C4B63_16g330 (Kinesin-like protein), Trypanosoma cruzi [A0A2V2VLA9]

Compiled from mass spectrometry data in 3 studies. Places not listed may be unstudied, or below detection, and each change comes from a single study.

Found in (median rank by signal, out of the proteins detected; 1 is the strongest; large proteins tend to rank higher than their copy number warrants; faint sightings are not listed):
  cultured cells (Trypanosoma cruzi with Rattus norvegicus); #59 of 3100 (1 study)
  cultured cells; #360 of 3200 (1 study)
  trypomastigotes; #960 of 2300 (1 study)

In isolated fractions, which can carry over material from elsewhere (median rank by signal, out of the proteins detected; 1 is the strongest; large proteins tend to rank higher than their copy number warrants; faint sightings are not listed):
  cultured cells, soluble fraction; #340 of 2000 (1 study)

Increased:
  metacyclic trypomastigotes vs epimastigotes — Trypanosoma cruzi Sylvio X10 metacyclic trypomastigotes purified from culture vs Trypanosoma cruzi Sylvio X10 epimastigotes from axenic culture — 1.8-fold (n=4)
  amastigotes vs epimastigotes — Trypanosoma cruzi Sylvio X10 amastigotes purified from infected H9-C2 cardiomyocyte cultures vs Trypanosoma cruzi Sylvio X10 epimastigotes from axenic culture — 3.3-fold (n=4)
  cell-derived trypomastigotes vs epimastigotes — Trypanosoma cruzi Sylvio X10 cell culture-derived trypomastigotes from infected H9-C2 cardiomyocyte cultures vs Trypanosoma cruzi Sylvio X10 epimastigotes from axenic culture — 1.3-fold (n=4)